## Oryza sativa Os05g0346100 protein (Os05g0346100) [B9FP09]

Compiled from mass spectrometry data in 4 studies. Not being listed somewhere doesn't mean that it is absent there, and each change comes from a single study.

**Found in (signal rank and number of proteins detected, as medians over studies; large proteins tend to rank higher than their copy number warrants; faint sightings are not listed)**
• seed — no. 870 of 6000 (1 study)
• leaf — no. 2000 of 7500 (3 studies, 1500 to 3300)
• seedling — no. 2700 of 4200 (1 study)

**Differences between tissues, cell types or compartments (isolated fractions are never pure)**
• seed vs leaf, in Oryza sativa: 2.3-fold higher (n=3)